**Eukaryotic translation initiation factor 3 subunit A (eIF3-S10), Anopheles gambiae [Q7PGE8]**

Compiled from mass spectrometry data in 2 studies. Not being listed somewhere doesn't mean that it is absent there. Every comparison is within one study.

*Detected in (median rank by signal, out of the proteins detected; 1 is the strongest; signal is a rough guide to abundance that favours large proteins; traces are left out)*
  salivary gland	#270 of 2600 (1 study)
  salivary gland (Anopheles gambiae with Plasmodium berghei)	#310 of 3000 (1 study)
  Ag55 cells (Anopheles gambiae with Autographa californica multiple nucleopolyhedrovirus)	#410 of 1300 (1 study)